## Family with sequence similarity 98 member A (FAM98A), Gallus gallus

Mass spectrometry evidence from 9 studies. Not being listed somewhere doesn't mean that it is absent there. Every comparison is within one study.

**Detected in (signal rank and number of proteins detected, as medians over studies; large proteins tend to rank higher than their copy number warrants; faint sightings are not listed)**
DT40 cells  no. 1200 of 5100 (2 studies)
liver  no. 1400 of 5300 (1 study)
breast muscle  no. 820 of 1300 (1 study)
bursa of Fabricius (Gallus gallus with Reticuloendotheliosis virus)  no. 1900 of 5600 (1 study)
embryonic fibroblasts  no. 1300 of 2300 (1 study)
midbrain  no. 2000 of 5800 (1 study)
brain  no. 2500 of 6300 (1 study)
chondrogenic micromass culture  no. 2900 of 5900 (1 study)

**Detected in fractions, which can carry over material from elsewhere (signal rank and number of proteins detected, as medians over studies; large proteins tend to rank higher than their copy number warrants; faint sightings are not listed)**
DT40 cells, chromatin  no. 1500 of 5700 (1 study)